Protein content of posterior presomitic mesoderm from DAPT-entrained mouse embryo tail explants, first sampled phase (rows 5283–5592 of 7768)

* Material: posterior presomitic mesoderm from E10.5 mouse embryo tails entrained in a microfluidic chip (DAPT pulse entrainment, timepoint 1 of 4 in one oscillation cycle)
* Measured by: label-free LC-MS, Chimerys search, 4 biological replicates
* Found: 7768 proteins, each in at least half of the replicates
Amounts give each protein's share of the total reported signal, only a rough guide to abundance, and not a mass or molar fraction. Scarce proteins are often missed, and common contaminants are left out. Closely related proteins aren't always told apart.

Intraflagellar transport protein 70A1 (Ift70a1) [Q99J38]: 5.4 ppm; N-fatty-acyl-amino acid synthase/hydrolase PM20D1 (Pm20d1) [Q8C165]: 5.4 ppm; Folylpolyglutamate synthase, mitochondrial (Fpgs) [P48760]: 5.4 ppm; Acyl-coenzyme A diphosphatase NUDT19 (Nudt19) [P11930]: 5.4 ppm; Microtubule cross-linking factor 1 (Mtcl1) [Q3UHU5]: 5.4 ppm; U6 snRNA-associated Sm-like protein LSm1 (Lsm1) [Q544C9]: 5.4 ppm; Lysyl oxidase homolog 2 (Loxl2) [P58022]: 5.4 ppm; Protein capicua homolog (Cic) [Q924A2]: 5.4 ppm.
Protein DDI1 homolog 1 (Ddi1) [Q9DAF3]: 5.4 ppm; Putative uncharacterized protein (Stambp) [Q3TGB1]: 5.4 ppm; TRPM8 channel-associated factor 2 (Tcaf2) [Q921K8]: 5.4 ppm; Serum paraoxonase/lactonase 3 (Pon3) [Q62087]: 5.4 ppm; Proline and serine-rich protein 1 (Proser1) [Q5PRE5]: 5.4 ppm; Leucine zipper putative tumor suppressor 2 (Lzts2) [Q91YU6]: 5.4 ppm; Pyridoxine-5'-phosphate oxidase (Pnpo) [Q91XF0]: 5.4 ppm; CD81 antigen (Cd81) [P35762]: 5.4 ppm.
Chromodomain-helicase-DNA-binding protein 6 (Chd6) [A3KFM7]: 5.4 ppm; Histone-lysine N-methyltransferase KMT5C (Kmt5c) [Q6Q783]: 5.4 ppm; Follistatin-related protein 4 (Fstl4) [Q5STE3]: 5.4 ppm; Metallothionein-2 (Mt2) [P02798]: 5.4 ppm; Zinc finger MYND domain-containing protein 11 (Zmynd11) [Q8R5C8]: 5.4 ppm; Putative uncharacterized protein (Ctsc) [Q3TIF1]: 5.4 ppm; Ubiquitin carboxyl-terminal hydrolase 1 (Usp1) [Q8BJQ2]: 5.4 ppm; DNA-directed RNA polymerases I, II, and III subunit RPABC4 (Polr2k) [Q8BFX0]: 5.4 ppm.
Pyroglutamyl-peptidase 1 (Pgpep1) [Q9ESW8]: 5.3 ppm; SPATS2-like protein (Spats2l) [E9PVQ3]: 5.3 ppm; CDK2-associated and cullin domain-containing protein 1 (Cacul1) [Q8R0X2]: 5.3 ppm; Protein ABHD14A (Abhd14a) [E9PW22]: 5.3 ppm; HEAT repeat-containing protein 6 (Heatr6) [Q6P1G0]: 5.3 ppm; CDC42 GTPase-activating protein (Arhgap31) [B2RSI0]: 5.3 ppm; Protein Hikeshi (Hikeshi) [Q9DD02]: 5.3 ppm; Tetraspanin-31 (Tspan31) [Q9CQ88]: 5.3 ppm.
Hexosyltransferase (mKIAA1402) [Q80TE1]: 5.3 ppm; Vacuolar protein sorting-associated protein 26C (Vps26c) [O35075]: 5.3 ppm; Lebercilin (Lca5) [G5E886]: 5.3 ppm; Vacuolar protein sorting-associated protein 72 homolog (Vps72) [Q62481]: 5.3 ppm; Coiled-coil-helix-coiled-coil-helix domain-containing protein 5 (Chchd5) [Q9CQP3]: 5.3 ppm; Protein Shroom4 (Shroom4) [Q1W617]: 5.3 ppm; Putative uncharacterized protein (Ptpmt1) [Q3U926]: 5.3 ppm; FLYWCH family member 2 (Flywch2) [D6RJ61]: 5.3 ppm.
Suppressor of IKBKE 1 (Sike1) [Q9CPR7]: 5.3 ppm; rRNA-processing protein UTP23 homolog (Utp23) [Q9CX11]: 5.3 ppm; FK506-binding protein-like (Fkbpl) [O35450]: 5.3 ppm; Angiopoietin-related protein 2 (Angptl2) [Q9R045]: 5.3 ppm; Baculoviral IAP repeat-containing protein 2 (Birc2) [Q62210]: 5.3 ppm; Uncharacterized protein (Fabp3-ps1) [A0A140T8V1]: 5.3 ppm; BTB/POZ domain-containing protein KCTD3 (Kctd3) [Q8BFX3]: 5.2 ppm; HECT and RLD domain-containing E3 ubiquitin protein ligase family member 1 (Herc1) [E9PZP8]: 5.2 ppm.
Argininosuccinate synthase (Ass1) [P16460]: 5.2 ppm; Histone-lysine N-methyltransferase SETD1B (Setd1b) [Q8CFT2]: 5.2 ppm; Leukocyte elastase inhibitor A (Serpinb1a) [Q9D154]: 5.2 ppm; Cytochrome c oxidase subunit 7A-related protein, mitochondrial (Cox7a2l) [E9PZS8]: 5.2 ppm; Cell adhesion molecule 3 (Cadm3) [K4DI58]: 5.2 ppm; Putative uncharacterized protein (Fig4) [Q3TA31]: 5.2 ppm; Semaphorin-3A (Sema3a) [O08665]: 5.2 ppm; Asparaginyl-tRNA synthetase (Nars2) [Q8BGV0]: 5.2 ppm.
Inactive hydroxysteroid dehydrogenase-like protein 1 (Hsdl1) [Q8BTX9]: 5.2 ppm; B-cell lymphoma/leukemia 10 (Bcl10) [Q9Z0H7]: 5.2 ppm; Xylulose kinase (Xylb) [Q3TNA1]: 5.2 ppm; BAG family molecular chaperone regulator 4 (Bag4) [Q8CI61]: 5.2 ppm; Sphingomyelin phosphodiesterase (Smpd1) [Q04519]: 5.2 ppm; Iron-sulfur cluster assembly factor IBA57, mitochondrial (Iba57) [Q8CAK1]: 5.2 ppm; Putative uncharacterized protein (Ulk1) [Q3UFT4]: 5.2 ppm; Nucleoporin-like protein 2 (Nupl2) [E9QL43]: 5.2 ppm.
Thrombospondin 4 (Thbs4) [B2RTL6]: 5.2 ppm; Deoxyguanosine kinase, mitochondrial (Dguok) [Q9QX60]: 5.2 ppm; Rho-related GTP-binding protein RhoB (Rhob) [P62746]: 5.2 ppm; Myelin protein zero-like protein 1 (Mpzl1) [Q3TEW6]: 5.2 ppm; Lysosomal alpha-glucosidase (Gaa) [P70699]: 5.2 ppm; Thiosulfate sulfurtransferase (Tst) [P52196]: 5.2 ppm; alpha-1,2-Mannosidase (Man1c1) [Q6NXK9]: 5.2 ppm; Protein Hook homolog 1 (Hook1) [Q8BIL5]: 5.2 ppm.
Palmitoyltransferase ZDHHC20 (Zdhhc20) [Q5Y5T1]: 5.1 ppm; Coiled-coil-helix-coiled-coil-helix domain-containing protein 7 (Chchd7) [Q8K2Q5]: 5.1 ppm; Biogenesis of lysosome-related organelles complex 1 subunit 5 (Bloc1s5) [Q8R015]: 5.1 ppm; NADH dehydrogenase (Ubiquinone) 1 alpha subcomplex, 1 (Ndufa1) [Q545K0]: 5.1 ppm; Proline/serine-rich coiled-coil protein 1 (Psrc1) [Q9D0P7]: 5.1 ppm; Protein Smaug homolog 2 (Samd4b) [G5E8A7]: 5.1 ppm; Commd7 protein (Commd7) [Q56A13]: 5.1 ppm; Abasic site processing protein HMCES (Hmces) [Q8R1M0]: 5.1 ppm.
DDB1- and CUL4-associated factor 17 (Dcaf17) [Q3TUL7]: 5.1 ppm; Thioredoxin-related transmembrane protein 4 (Tmx4) [Q8C0L0]: 5.1 ppm; Caskin-2 (Caskin2) [Q8VHK1]: 5.1 ppm; Dysbindin (Dtnbp1) [K3W4R3]: 5.1 ppm; Platelet-derived growth factor receptor beta (Pdgfrb) [E9QN12]: 5.1 ppm; RING-box protein 2 (Rnf7) [Q9WTZ1]: 5.1 ppm; Tumor protein 63 (Tp63) [O88898]: 5.1 ppm; High affinity cationic amino acid transporter 1 (Slc7a1) [Q09143]: 5.1 ppm.
MCG14935, isoform CRA_a (Wdr20) [Q3UWE6]: 5.1 ppm; Ribosomal biogenesis factor (Rbis) [Q0VG62]: 5.1 ppm; Maspardin (Spg21) [Q9CQC8]: 5.1 ppm; Tyrosine-protein kinase FRK (Frk) [Q922K9]: 5.1 ppm; AP-1 complex subunit gamma-like 2 (Ap1g2) [O88512]: 5.1 ppm; Cilia- and flagella-associated protein 418 (Cfap418) [Q3UJP5]: 5.1 ppm; PH and SEC7 domain-containing protein 3 (Psd3) [Q2PFD7]: 5.1 ppm; AN1-type zinc finger protein 5 (Zfand5) [O88878]: 5.1 ppm.
Mitochondrial assembly of ribosomal large subunit protein 1 (Malsu1) [Q9CWV0]: 5.1 ppm; Heat shock factor protein 2 (Hsf2) [P38533]: 5.1 ppm; Transmembrane protein 131 (Tmem131) [O70472]: 5 ppm; Cytosolic iron-sulfur assembly component 3 (Ciao3) [Q7TMW6]: 5 ppm; Homeobox protein Hox-C11 (Hoxc11) [P31313]: 5 ppm; FMR1-interacting protein NUFIP1 (Nufip1) [Q9QXX8]: 5 ppm; RNA-binding protein with multiple splicing 2 (Rbpms2) [Q8VC52]: 5 ppm; Dual specificity protein phosphatase 23 (Dusp23) [Q6NT99]: 5 ppm.
Nucleolar protein 12 (Nol12) [Q8BG17]: 5 ppm; Transcription termination factor 1 (Ttf1) [Q62187]: 5 ppm; PRP40 pre-mRNA processing factor 40 homolog B (Yeast) (Prpf40b) [A0A0R4J1S2]: 5 ppm; MKIAA0369 protein (Dclk1) [Q8CHG1]: 5 ppm; Pirin (Pir) [Q9D711]: 5 ppm; Beta-2-syntrophin (Sntb2) [Q61235]: 5 ppm; Expressed sequence AI316787 (Tmem199) [B2RV69]: 5 ppm; PDZ domain-containing protein 11 (Pdzd11) [Q9CZG9]: 5 ppm.
SOSS complex subunit C (Inip) [Q3TXT3]: 5 ppm; Biogenesis of lysosome-related organelles complex 1 subunit 4 (Bloc1s4) [Q8VED2]: 5 ppm; Out at first protein homolog (Oaf) [Q8QZR4]: 5 ppm; Late secretory pathway protein AVL9 homolog (Avl9) [Q80U56]: 5 ppm; CUGBP Elav-like family member 2 (Celf2) [V9GX43]: 5 ppm; Rap guanine nucleotide exchange factor 2 (Rapgef2) [A0A0A6YWG7]: 5 ppm; Serum paraoxonase/arylesterase 2 (Pon2) [Q62086]: 5 ppm; Protein SPT2 homolog (Spty2d1) [Q68FG3]: 5 ppm.
Protein FAM210A (Fam210a) [Q8BGY7]: 5 ppm; Anion exchange protein (Slc4a1) [Q3TAJ4]: 5 ppm; E3 ubiquitin-protein ligase PDZRN3 (Pdzrn3) [Q69ZS0]: 5 ppm; Fibrinogen gamma chain (Fgg) [Q3UER8]: 5 ppm; E3 SUMO-protein ligase PIAS2 (Pias2) [Q8C5D8]: 5 ppm; Erythroid differentiation-related factor 1 (Edrf1) [E9Q9F9]: 5 ppm; Transcriptional enhancer factor TEF-4 (Tead2) [P48301]: 5 ppm; CCR4-NOT transcription complex subunit 6-like (Cnot6l) [Q8VEG6]: 5 ppm.
Discoidin, CUB and LCCL domain-containing protein 2 (Dcbld2) [Q91ZV3]: 5 ppm; MICOS complex subunit MIC13 (Micos13) [Q8R404]: 4.9 ppm; CapZ-interacting protein (Rcsd1) [Q3UZA1]: 4.9 ppm; 3-beta-hydroxysteroid-Delta(8),Delta(7)-isomerase (Ebp) [P70245]: 4.9 ppm; Protein C19orf12 homolog (Q8WUR0): 4.9 ppm; TBC1 domain family member 10A (Tbc1d10a) [Q5SPX8]: 4.9 ppm; Acidic fibroblast growth factor intracellular-binding protein (Fibp) [Q8K2D8]: 4.9 ppm; Arylsulfatase B (Arsb) [A0A0R4J138]: 4.9 ppm.
Required for excision 1-B domain-containing protein (Rex1bd) [Q9CYZ6]: 4.9 ppm; Transmembrane protein 126A (Tmem126a) [Q9D8Y1]: 4.9 ppm; ER membrane protein complex subunit 6 (Emc6) [Q9CQW0]: 4.9 ppm; Ubiquitin carboxyl-terminal hydrolase BAP1 (Bap1) [Q99PU7]: 4.9 ppm; Phosphatidylinositol-3,5-bisphosphate 3-phosphatase MTMR4 (Mtmr4) [Q91XS1]: 4.9 ppm; Caspase activity and apoptosis inhibitor 1 (Caap1) [Q8VDY9]: 4.9 ppm; Enhancer of polycomb homolog 1 (Epc1) [Q8C9X6]: 4.9 ppm; Chondroitin sulfate synthase 2 (Chpf) [Q6IQX7]: 4.9 ppm.
C2 domain-containing protein 5 (C2cd5) [A0A0N4SW93]: 4.9 ppm; RIKEN cDNA 2310035C23 gene (Relch) [E9QM90]: 4.9 ppm; General transcription factor 3C polypeptide 6 (Gtf3c6) [Q9DB36]: 4.9 ppm; S-adenosyl-L-methionine-dependent tRNA 4-demethylwyosine synthase TYW1 (Tyw1) [Q8BJM7]: 4.9 ppm; Type II inositol 1,4,5-trisphosphate 5-phosphatase (Inpp5b) [Q8K337]: 4.9 ppm; PAK3cb protein (Pak3) [B1GX81]: 4.9 ppm; NAD kinase (Nadk) [P58058]: 4.9 ppm; Cell cycle control protein 50A (Tmem30a) [Q8VEK0]: 4.9 ppm.
SAM and SH3 domain-containing protein 1 (Sash1) [F8VQK5]: 4.9 ppm; Putative uncharacterized protein (Sp2) [Q3UTN3]: 4.9 ppm; Casp9 protein (Casp9) [Q4FJK5]: 4.9 ppm; Endoplasmic reticulum-Golgi intermediate compartment protein 2 (Ergic2) [Q9CR89]: 4.9 ppm; Intraflagellar transport 88 homolog (Chlamydomonas) (Ift88) [G3X9Z7]: 4.9 ppm; RUN and FYVE domain-containing protein 1 (Rufy1) [Q8BIJ7]: 4.9 ppm; Tyrosine-protein kinase (Abl2) [F8VQH0]: 4.9 ppm; TBC1 domain family member 1 (Tbc1d1) [Q60949]: 4.8 ppm.
Protein-L-isoaspartate O-methyltransferase domain-containing protein 2 (Pcmtd2) [Q8BHD8]: 4.8 ppm; Periplakin (Ppl) [G5E898]: 4.8 ppm; Cathepsin F (Ctsf) [Q9ES93]: 4.8 ppm; Putative uncharacterized protein (Ube2g2) [Q3UWG7]: 4.8 ppm; E3 ubiquitin-protein ligase TRAIP (Traip) [Q8VIG6]: 4.8 ppm; DNA ligase 4 (Lig4) [Q8BTF7]: 4.8 ppm; Putative uncharacterized protein (Gltp) [Q3U011]: 4.8 ppm; Threonylcarbamoyladenosine tRNA methylthiotransferase (Cdkal1) [Q91WE6]: 4.8 ppm.
Sodium-coupled neutral amino acid symporter 2 (Slc38a2) [Q8CFE6]: 4.8 ppm; Tax1-binding protein 3 (Tax1bp3) [Q9DBG9]: 4.8 ppm; Dual-specificity protein kinase CLK2 (Clk2) [E9Q5Y1]: 4.8 ppm; Prickle-like protein 1 (Prickle1) [Q3U5C7]: 4.8 ppm; Putative uncharacterized protein (Prkab1) [Q3U5I9]: 4.8 ppm; Serine/threonine-protein kinase D2 (Prkd2) [Q8BZ03]: 4.8 ppm; Multivesicular body subunit 12B (Mvb12b) [Q6KAU4]: 4.8 ppm; Sortilin-related receptor (Sorl1) [O88307]: 4.8 ppm.
E3 ubiquitin-protein ligase MSL2 (Msl2) [Q69ZF8]: 4.8 ppm; Oxaloacetate tautomerase Fahd2a, mitochondrial (Fahd2a) [Q3TC72]: 4.8 ppm; Sclerostin (Sost) [Q99P68]: 4.8 ppm; Rho guanine nucleotide exchange factor 17 (Arhgef17) [Q80U35]: 4.7 ppm; Semaphorin-4D (Sema4d) [O09126]: 4.7 ppm; Mediator of RNA polymerase II transcription subunit 30 (Med30) [Q9CQI9]: 4.7 ppm; G-protein-signaling modulator 2 (Gpsm2) [Q8VDU0]: 4.7 ppm; Pigment epithelium-derived factor (Serpinf1) [P97298]: 4.7 ppm.
Ring finger protein 1 (Ring1) [A0A068BFS4]: 4.7 ppm; Plakophilin-4 (Pkp4) [Q68FH0]: 4.7 ppm; Protein FAM32A (Fam32a) [Q9CR80]: 4.7 ppm; Small ribosomal subunit protein mS33 (Mrps33) [Q9D2R8]: 4.7 ppm; Transmembrane protein 168 (Tmem168) [Q91VX9]: 4.7 ppm; Galectin-3 (Lgals3) [P16110]: 4.7 ppm; TIMELESS-interacting protein (Tipin) [Q91WA1]: 4.7 ppm; Lysophospholipase-like protein 1 (Lyplal1) [E9QLB2]: 4.7 ppm.
Histone acetyltransferase KAT5 (Kat5) [Q8CHK4]: 4.7 ppm; IgE-binding protein (Iap) [P03975]: 4.7 ppm; Leucine-rich repeat and calponin homology domain-containing protein 4 (Lrch4) [Q921G6]: 4.7 ppm; N-acetyltaurine hydrolase (Pter) [Q60866]: 4.7 ppm; General transcription factor IIH subunit 1 (Gtf2h1) [E9QKD9]: 4.7 ppm; BRD4-interacting chromatin-remodeling complex-associated protein (Bicra) [F8VPZ9]: 4.7 ppm; Zinc finger and BTB domain containing 12 (Zbtb12) [Q9Z150]: 4.7 ppm; Tubulin alpha chain-like 3 (Tubal3) [Q3UX10]: 4.7 ppm.
Transcriptional adapter (Tada2b) [D3Z4Z0]: 4.7 ppm; Putative uncharacterized protein (Vhl) [Q3TTE7]: 4.7 ppm; Protein zer-1 homolog (Zer1) [Q80ZJ6]: 4.6 ppm; Mitotic-spindle organizing protein 2 (Mzt2) [Q9CQ25]: 4.6 ppm; Coiled-coil domain containing 23, isoform CRA_c (Svbp) [A2A7P9]: 4.6 ppm; RAB24, member RAS oncogene family (Rab24) [Q0PD31]: 4.6 ppm; Transmembrane emp24 protein transport domain containing 5 (Tmed5) [A2RS96]: 4.6 ppm; Double-stranded RNA-specific adenosine deaminase (Adar) [Q99MU3]: 4.6 ppm.
Protein inhibitor of activated STAT 1 (Pias1) [Q2M4G9]: 4.6 ppm; YY1-associated factor 2 (Yaf2) [Q99LW6]: 4.6 ppm; Putative uncharacterized protein (Kat2a) [Q3UM02]: 4.6 ppm; Cytosolic phospholipase A2 (Pla2g4a) [P47713]: 4.6 ppm; Mitochondrial adenyl nucleotide antiporter SLC25A25 (Slc25a25) [A2ASZ8]: 4.6 ppm; Zinc finger and BTB domain-containing 21 (Zbtb21) [E9Q444]: 4.6 ppm; Zinc finger protein AEBP2 (Aebp2) [Q9Z248]: 4.6 ppm; General transcription factor IIH subunit 4 (Gtf2h4) [O70422]: 4.6 ppm.
DCP1 decapping enzyme homolog b (S. cerevisiae) (Dcp1b) [B9EIX0]: 4.6 ppm; Nek1 protein (Nek1) [B2RXX0]: 4.6 ppm; Autophagy-related protein 101 (Atg101) [Q9D8Z6]: 4.6 ppm; Cytochrome c oxidase subunit 6A, mitochondrial (Cox6a1) [Q9DCW5]: 4.6 ppm; BH3-interacting domain death agonist (Bid) [P70444]: 4.6 ppm; Ig-like domain-containing protein (Q8C306): 4.5 ppm; G protein-coupled receptor, family C, group 5, member A (Gprc5a) [G5E8C3]: 4.5 ppm; Microtubule-associated serine/threonine-protein kinase 4 (Mast4) [Q811L6]: 4.5 ppm.
BRMS1 (Brms1) [Q547N0]: 4.5 ppm; Receptor expression-enhancing protein 4 (Reep4) [Q8K072]: 4.5 ppm; ER membrane protein complex subunit 4 (Emc4) [Q9CZX9]: 4.5 ppm; Poly(A) RNA polymerase GLD2 (Tent2) [Q91YI6]: 4.5 ppm; Ceramide synthase 2 (Cers2) [Q924Z4]: 4.5 ppm; Smoothelin-like protein 2 (Smtnl2) [Q8CI12]: 4.5 ppm; C-X-C motif chemokine 14 (Cxcl14) [Q9WUQ5]: 4.5 ppm; Cysteine-rich protein 1 (Crip1) [A0A0G2JEK2]: 4.5 ppm.
Roundabout homolog 1 (Robo1) [G5E843]: 4.5 ppm; Desumoylating isopeptidase 1 (Desi1) [Q9CQT7]: 4.5 ppm; G protein-coupled receptor, family C, group 5, member C (Gprc5c) [I7HPW4]: 4.5 ppm; Iron-sulfur cluster transfer protein NUBPL (Nubpl) [Q9CWD8]: 4.5 ppm; Regulator of G-protein-signaling 12 (Rgs12) [E9Q652]: 4.5 ppm; Protein RER1 (Rer1) [Q9CQU3]: 4.5 ppm; U7 snRNA-associated Sm-like protein LSm11 (Lsm11) [Q8BUV6]: 4.5 ppm; AN1-type zinc finger protein 1 (Zfand1) [Q8BFR6]: 4.5 ppm.
Proto-oncogene c-Rel (Rel) [A4QPD3]: 4.5 ppm; G2/mitotic-specific cyclin-B2 (Ccnb2) [P30276]: 4.5 ppm; Sigma non-opioid intracellular receptor 1 (Sigmar1) [O55242]: 4.5 ppm; Anoctamin-6 (Ano6) [Q6P9J9]: 4.5 ppm; Putative uncharacterized protein (Alg5) [Q9CTE8]: 4.5 ppm; Serine (or cysteine) peptidase inhibitor, clade A, member 3K (Serpina3k) [A0A0R4J0I1]: 4.5 ppm; DnaJ homolog subfamily C member 1 (Dnajc1) [Q61712]: 4.5 ppm; Hydroxysteroid dehydrogenase-like protein 2 (Hsdl2) [Q2TPA8]: 4.5 ppm.
F-box only protein 10 (Fbxo10) [Q7TQF2]: 4.5 ppm; Cytochrome b5 reductase 4 (Cyb5r4) [Q3TDX8]: 4.5 ppm; Vam6/Vps39-like protein (Vps39) [Q8R5L3]: 4.5 ppm; DDB1- and CUL4-associated factor 11 (Dcaf11) [Q91VU6]: 4.4 ppm; Arf-GAP domain and FG repeat-containing protein 2 (Agfg2) [Q3U2K8]: 4.4 ppm; ELM2 and Myb/SANT-like domain-containing 1 (Mideas) [E9Q2I4]: 4.4 ppm; Tryptophan--tRNA ligase, mitochondrial (Wars2) [Q9CYK1]: 4.4 ppm; Nurim (Nrm) [Q8VC65]: 4.4 ppm.
Neurobeachin (Nbea) [Q9EPN1]: 4.4 ppm; RAD50-interacting protein 1 (Rint1) [Q8BZ36]: 4.4 ppm; Twinkle mtDNA helicase (Twnk) [Q8CIW5]: 4.4 ppm; Calmodulin-regulated spectrin-associated protein 2 (Camsap2) [H7BX08]: 4.4 ppm; Chromosome transmission fidelity protein 8 homolog (Chtf8) [P0CG15]: 4.4 ppm; AF4/FMR2 family member 4 (Aff4) [Q9ESC8]: 4.4 ppm; Threonine--tRNA ligase 2, cytoplasmic (Tars3) [Q8BLY2]: 4.4 ppm; NADP-dependent malic enzyme (Me1) [P06801]: 4.4 ppm.
Centrosomal protein of 57 kDa (Cep57) [Q8CEE0]: 4.4 ppm; N-lysine methyltransferase SETD6 (Setd6) [Q9CWY3]: 4.4 ppm; Methylsterol monooxygenase 1 (Msmo1) [Q9CRA4]: 4.4 ppm; Transgelin-3 (Tagln3) [Q9R1Q8]: 4.4 ppm; Transmembrane protein 70, mitochondrial (Tmem70) [A0A0R4J272]: 4.4 ppm; Repressor of RNA polymerase III transcription MAF1 homolog (Maf1) [Q9D0U6]: 4.4 ppm; Tripartite motif-containing 35 (Trim35) [A0A0R4J031]: 4.4 ppm; Fructose-bisphosphate aldolase C (Aldoc) [P05063]: 4.4 ppm.
WD repeat-containing protein 7 (Wdr7) [Q920I9]: 4.4 ppm; Lysosome membrane protein 2 (Scarb2) [O35114]: 4.4 ppm; Haloacid dehalogenase-like hydrolase domain-containing protein 3 (Hdhd3) [Q9CYW4]: 4.4 ppm; Torsin-1B (Tor1b) [Q9ER41]: 4.3 ppm; Putative uncharacterized protein (Slc35b2) [Q3U399]: 4.3 ppm; Ceramide synthase 5 (Cers5) [Q9D6K9]: 4.3 ppm; Coiled-coil domain-containing protein R3HCC1L (R3hcc1l) [Q8BJM3]: 4.3 ppm; RAB6A-GEF complex partner protein 2 (Rgp1) [Q8BHT7]: 4.3 ppm.
WD repeat and FYVE domain-containing protein 2 (Wdfy2) [Q8BUB4]: 4.3 ppm; Aryl hydrocarbon receptor nuclear translocator (Arnt) [P53762]: 4.3 ppm; Protein phosphatase 1 regulatory subunit 37 (Ppp1r37) [Q8BKR5]: 4.3 ppm; Phospholipid scramblase 1 (Plscr1) [Q9JJ00]: 4.3 ppm; Heme binding protein 1 (Hebp1) [A0A140T8J4]: 4.3 ppm; Charged multivesicular body protein 1B2 (Chmp1b2) [Q9CQD4]: 4.3 ppm; WD repeat-containing protein 41 (Wdr41) [Q3UDP0]: 4.3 ppm; Ubiquitin-like protein (Ubl3) [Q3UYL1]: 4.3 ppm.
Ubiquitin thioesterase (Otub2) [D3Z0Y8]: 4.3 ppm; Reelin (Reln) [Q60841]: 4.3 ppm; Katanin p80 WD40 repeat-containing subunit B1 (Katnb1) [Q8BG40]: 4.3 ppm; Large ribosomal subunit protein bL34m (Mrpl34) [Q99N91]: 4.3 ppm; Single-strand selective monofunctional uracil DNA glycosylase (Smug1) [Q6P5C5]: 4.3 ppm; Small ribosomal subunit protein bS18m (Mrps18c) [Q8R2L5]: 4.3 ppm; Glucocorticoid-induced transcript 1 protein (Glcci1) [E9QKK4]: 4.3 ppm; Migration and invasion enhancer 1 (Mien1) [Q9CQ86]: 4.3 ppm.
GRB10-interacting GYF protein 1 (Gigyf1) [Q99MR1]: 4.3 ppm; V-type proton ATPase 116 kDa subunit a 4 (Atp6v0a4) [Q920R6]: 4.3 ppm; GPI-anchor transamidase (Pigk) [Q8BL63]: 4.3 ppm; Endophilin-A1 (Sh3gl2) [A2ALV3]: 4.3 ppm; MIT domain-containing protein 1 (Mitd1) [Q8VDV8]: 4.3 ppm; Retinol dehydrogenase 14 (Rdh14) [Q9ERI6]: 4.3 ppm; Kelch repeat and BTB domain-containing protein 4 (Kbtbd4) [Q8R179]: 4.3 ppm; NHL repeat-containing protein 3 (Nhlrc3) [Q8CCH2]: 4.3 ppm.
sn-1-specific diacylglycerol lipase ABHD11 (Abhd11) [Q8K4F5]: 4.2 ppm; Aptx protein (Aptx) [Q6IR21]: 4.2 ppm; GDH/6PGL endoplasmic bifunctional protein (H6pd) [A2A7A7]: 4.2 ppm; Actin-related protein 5 (Actr5) [A0A0A0MQ89]: 4.2 ppm; Putative uncharacterized protein (Zbtb14) [Q544H8]: 4.2 ppm; Sulfhydryl oxidase 1 (Qsox1) [Q8BND5]: 4.2 ppm.